I79_018572 (Ran GTPase-activating protein 1), Cricetulus griseus

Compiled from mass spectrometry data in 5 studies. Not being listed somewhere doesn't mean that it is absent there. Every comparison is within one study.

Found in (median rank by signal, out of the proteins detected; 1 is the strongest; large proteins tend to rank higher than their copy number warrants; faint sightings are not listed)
- CHO-K1GS cells — no. 380 of 4700 (1 study)
- CHO-K1 cells — no. 470 of 3700 (4 studies, 330 to 720)

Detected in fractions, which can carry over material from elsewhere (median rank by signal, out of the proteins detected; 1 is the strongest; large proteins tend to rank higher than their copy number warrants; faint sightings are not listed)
- CHO cells, subcellular fractions pooled — no. 580 of 4600 (1 study)